Compounds identified in dissolved organic matter extracted from coastal seawater at Scripps Pier

Seawater collected at Scripps Pier on the Southern California coast was extracted to concentrate its dissolved organic matter, the complex pool of small molecules released by plankton, bacteria and land runoff. The extracts, prepared from different amounts of sample, were analysed by untargeted liquid chromatography with tandem mass spectrometry. Compounds were named by matching their fragment spectra to reference libraries, so only a small fraction of the dissolved organic matter receives a name.

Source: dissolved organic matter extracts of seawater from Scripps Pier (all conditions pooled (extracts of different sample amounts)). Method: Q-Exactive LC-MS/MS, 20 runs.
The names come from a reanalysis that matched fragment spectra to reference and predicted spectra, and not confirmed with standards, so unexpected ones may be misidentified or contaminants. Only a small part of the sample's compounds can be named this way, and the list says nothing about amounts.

{"metabolite": "Dihydroactinidiolide", "runs identified in": "20/20"}
{"metabolite": "Loliolide", "runs identified in": "20/20"}
{"metabolite": "Phenylacetylglutamine", "runs identified in": "20/20"}

Dihydroactinidiolide and loliolide are degradation products of carotenoids such as the algal pigment fucoxanthin, and both are common in marine dissolved organic matter. Phenylacetylglutamine is mainly known as a mammalian urinary metabolite, so in nearshore water it may point to land or wastewater input, although a library match alone cannot confirm its source.